C4B63_2g355 Nuclear protein in Trypanosoma cruzi

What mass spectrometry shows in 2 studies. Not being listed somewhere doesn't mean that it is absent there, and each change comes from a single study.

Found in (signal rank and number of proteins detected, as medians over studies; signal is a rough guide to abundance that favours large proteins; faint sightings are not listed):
• cultured cells: #680 of 3200 (1 study)
• cultured cells (Trypanosoma cruzi with Rattus norvegicus): #1400 of 3100 (1 study)
• trypomastigotes: #1300 of 2300 (1 study)

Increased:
• metacyclic trypomastigotes vs epimastigotes, in Trypanosoma cruzi Sylvio X10 metacyclic trypomastigotes purified from culture vs Trypanosoma cruzi Sylvio X10 epimastigotes from axenic culture: 7.2× (n=4)
• cell-derived trypomastigotes vs epimastigotes, in Trypanosoma cruzi Sylvio X10 cell culture-derived trypomastigotes from infected H9-C2 cardiomyocyte cultures vs Trypanosoma cruzi Sylvio X10 epimastigotes from axenic culture: 6.3× (n=4)